Title: AAMDC (Uncharacterized protein) in Sus scrofa

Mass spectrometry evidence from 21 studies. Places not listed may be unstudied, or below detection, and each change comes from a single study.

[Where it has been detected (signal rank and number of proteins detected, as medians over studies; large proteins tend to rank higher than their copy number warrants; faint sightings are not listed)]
* skeletal muscle	#300 of 1900 (2 studies, 240 to 370)
* heart left ventricle	#460 of 2400 (2 studies, 440 to 480)
* skeletal muscle	#300 of 780 (1 study)
* fermented sausage (Sus scrofa with Lactococcus lactis)	#500 of 1900 (1 study)
* pancreas	#950 of 6500 (2 studies, 720 to 1200)
* heart	#720 of 2400 (1 study)
* liver	#1200 of 5600 (1 study)
* pancreatic ductal organoids	#1900 of 8300 (1 study)
* lung	#1100 of 2800 (2 studies, 490 to 1800)
* heart	#860 of 1400 (1 study)
* lung	#1700 of 4200 (2 studies, 1300 to 2000)
* kidney	#1800 of 3300 (1 study)
* pituitary gland	#2800 of 6400 (1 study)
* jejunum	#2100 of 3500 (1 study)
* endometrium	#2600 of 5100 (1 study)
* lung lower lobe	#2100 of 3200 (1 study)
* proximal colon	#2400 of 3500 (1 study)
* cerebral cortex	#3100 of 4600 (1 study)

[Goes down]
* Duchenne muscular dystrophy model (DMD exon 52 deletion) vs wild type, in skeletal muscle (tibialis cranialis) of 3.5-month-old pigs: 2.5× (n=3)